## Rattus norvegicus Sdr39u1 – Short chain dehydrogenase/reductase family 39U, member 1

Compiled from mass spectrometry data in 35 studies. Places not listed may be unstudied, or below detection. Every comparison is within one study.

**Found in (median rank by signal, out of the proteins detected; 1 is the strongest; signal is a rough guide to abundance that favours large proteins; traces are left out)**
spermatocytes [#590 of 4300 (1 study)]
spermatids [#590 of 4200 (1 study)]
medial prefrontal cortex [#1300 of 4500 (1 study)]
left ventricle [#1500 of 5400 (1 study)]
plantaris muscle [#700 of 1100 (1 study)]
heart [#1500 of 4500 (6 studies, 1200 to 2500)]
right ventricle [#1600 of 5300 (1 study)]
heart left ventricle [#1400 of 3300 (4 studies, 1300 to 1800)]
testis [#1800 of 4400 (2 studies)]
frontal cortex [#2200 of 5800 (2 studies, 2200 to 2300)]
hippocampus [#2400 of 5600 (5 studies, 1500 to 3300)]
kidney [#2800 of 7600 (2 studies, 2600 to 3000)]
kidney tubules [#2700 of 5900 (1 study)]
right atrium [#2600 of 5700 (1 study)]
left atrium [#2700 of 5600 (1 study)]
nucleus accumbens [#3100 of 5900 (2 studies, 2800 to 3300)]
glomerulus [#3200 of 6200 (1 study)]
medial amygdala [#2800 of 4500 (1 study)]
bone marrow mesenchymal stromal cells [#4100 of 7300 (1 study)]
cortical neurons [#3200 of 4700 (1 study)]
spinal cord [#4000 of 6700 (2 studies, 3300 to 4800)]
cultured neuronal cells [#4200 of 6300 (1 study)]
neurointermediate lobe of pituitary [#4600 of 7400 (2 studies, 4200 to 5000)]
INS-1E cells [#5700 of 10000 (1 study)]

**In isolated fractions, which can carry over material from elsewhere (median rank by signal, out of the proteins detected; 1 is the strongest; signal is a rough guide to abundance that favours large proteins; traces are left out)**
right ventricle, mitochondria [#690 of 2500 (1 study)]
frontal cortex, synaptosomes [#1800 of 6700 (1 study)]

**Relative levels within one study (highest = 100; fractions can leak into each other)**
left ventricle 100, right ventricle 81, right atrium 33, left atrium 30
testis 100, kidney 19
fractions of INS-1E cells: membranes 100, whole 37, nucleus 16

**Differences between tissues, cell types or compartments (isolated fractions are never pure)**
membrane fraction vs total lysate — Rattus norvegicus INS-1E cells — 2.2-fold higher (n=3)
left atrium vs left ventricle — heart tissue of rats — 3.3-fold lower (n=3)
right atrium vs right ventricle — heart tissue of rats — 2.5-fold lower (n=3)
testis vs kidney — Rattus norvegicus — 5.3-fold higher (n=4)